**Heart metabolites in young male mice given TB-peptide after LPS versus LPS alone**

Young adult (10-week-old) male C57BL/6J mice were injected intraperitoneally with 3 mg/kg bacterial lipopolysaccharide (LPS). Thirty minutes later they received either 16 mg/kg TB-peptide or PBS vehicle. TB-peptide is a cell-permeable peptide derived from Beclin-1 that activates autophagy. Hearts were collected 18 hours after LPS, and polar metabolites were measured by targeted HILIC LC-MS/MS in negative ion mode.

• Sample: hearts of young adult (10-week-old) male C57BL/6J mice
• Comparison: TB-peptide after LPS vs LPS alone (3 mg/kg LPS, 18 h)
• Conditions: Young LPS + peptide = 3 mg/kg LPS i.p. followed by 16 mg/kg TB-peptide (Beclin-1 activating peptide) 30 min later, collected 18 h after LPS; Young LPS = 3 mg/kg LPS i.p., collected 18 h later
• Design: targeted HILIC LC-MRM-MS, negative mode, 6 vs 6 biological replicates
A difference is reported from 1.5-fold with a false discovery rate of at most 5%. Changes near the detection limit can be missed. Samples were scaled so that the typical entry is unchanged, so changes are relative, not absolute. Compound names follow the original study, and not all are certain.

Of 76 compounds tested, 1 was higher and 6 lower in “Young LPS + peptide” than in “Young LPS”.

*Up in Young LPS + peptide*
• Pantothenic acid	3.8×, 6/6 agree

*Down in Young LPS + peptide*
• Isovalerylglycine	6.5×, 6/6 agree
• Isobutyrylglycine	5.1×, 4/4 agree
• Pseudouridine	2.5×, 6/6 agree
• N-Carbamoyl-beta-alanine	2×, 5/6 agree
• N-Acetylglycine	2×, 6/6 agree
• 3-Hydroxyisovaleric acid	1.8×, 6/6 agree

The differences mostly run opposite to the effect of LPS itself, so they mark metabolites that the peptide brings back toward sham levels. The branched-chain acylglycines isovalerylglycine and isobutyrylglycine fall below sham levels, and pantothenic acid (vitamin B5, the precursor of coenzyme A) rises.